# Mmp9 (Matrix metalloproteinase-9) in Cricetulus griseus

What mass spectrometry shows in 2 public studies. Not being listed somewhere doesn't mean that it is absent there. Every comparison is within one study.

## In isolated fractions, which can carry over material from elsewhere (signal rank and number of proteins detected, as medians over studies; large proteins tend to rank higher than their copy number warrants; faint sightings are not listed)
* CHO cells, culture medium	no. 150 of 1400 (1 study)
* CHO-K1 cells, extracellular vesicles	no. 68 of 280 (1 study)

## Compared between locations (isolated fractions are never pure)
* Cricetulus griseus CHO-K1 cells; small extracellular vesicles vs microvesicles, logarithmic phase: quantified only in EV log phase (n=2)